## betT-III, Choline/carnitine/betaine transporter BetTC, Pseudomonas putida

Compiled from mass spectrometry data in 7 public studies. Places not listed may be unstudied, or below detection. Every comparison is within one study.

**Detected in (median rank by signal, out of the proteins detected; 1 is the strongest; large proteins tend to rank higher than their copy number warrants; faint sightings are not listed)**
• cultured cells | no. 890 of 2100 (7 studies, 700 to 1600)

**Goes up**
• isoprenol vs no isoprenol, in Pseudomonas putida KT2440 strain HGL0640 cultured in M9 glucose medium: 1.6× (n=3)
• CRISPRi PP_0368+PP_0812+PP_0813+PP_0815 vs control strain, in Pseudomonas putida KT2440 CRISPRi strains engineered for isoprenol production: 1.8× (n=3)
• CRISPRi PP_0814+PP_0815+PP_1506 vs control strain, in Pseudomonas putida KT2440 CRISPRi strains engineered for isoprenol production: 1.8× (n=3)

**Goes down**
• CRISPRi PP_0751+PP_4191 vs control strain, in Pseudomonas putida KT2440 CRISPRi strains engineered for isoprenol production: 3.5× (n=3)
• CRISPRi PP_0812+PP_0813 vs control strain, in Pseudomonas putida KT2440 CRISPRi strains engineered for isoprenol production: 1.8× (n=3)